== Acsm5 – Acyl-coenzyme A synthetase ACSM5, mitochondrial, Rattus norvegicus ==

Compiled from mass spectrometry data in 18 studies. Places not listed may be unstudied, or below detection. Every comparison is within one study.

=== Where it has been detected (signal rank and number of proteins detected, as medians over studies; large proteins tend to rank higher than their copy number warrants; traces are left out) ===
  liver	rank 500 of 3300 (13 studies, middle half 330 to 870)
  spleen	rank 990 of 2600 (1 study)
  primary hepatocytes	rank 1100 of 2200 (1 study)
  kidney tubules	rank 1900 of 5900 (1 study)
  skeletal muscle	rank 1100 of 1700 (1 study)
  kidney	rank 2700 of 6200 (4 studies, 1000 to 2800)
  lung	rank 2800 of 6400 (2 studies, 1500 to 4100)
  glomerulus	rank 3000 of 6200 (1 study)

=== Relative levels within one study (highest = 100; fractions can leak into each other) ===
  liver 100, heart 31, kidney 15, brain 13, down to lung 6

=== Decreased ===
  liver of rats; ZSF1 obese HFpEF vs WKY control: 2.2-fold (n=5)

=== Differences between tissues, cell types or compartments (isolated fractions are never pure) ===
  Rattus norvegicus; brain vs liver: quantified only in liver (n=3)
  Rattus norvegicus; kidney vs lung: 2.2-fold higher (n=8, technical repeats)
  Rattus norvegicus; liver vs brain: 7.1-fold higher (n=8, technical repeats)
  Rattus norvegicus; lung vs kidney: 5.4-fold lower (n=4)
  Rattus norvegicus; skeletal muscle vs heart: 2.2-fold lower (n=8, technical repeats)
  Rattus norvegicus; testis vs liver, both fresh frozen: 16-fold lower (n=4)
  Rattus norvegicus; testis vs kidney: 7.2-fold lower (n=4)
  Rattus norvegicus; testis vs liver: quantified only in liver (n=3)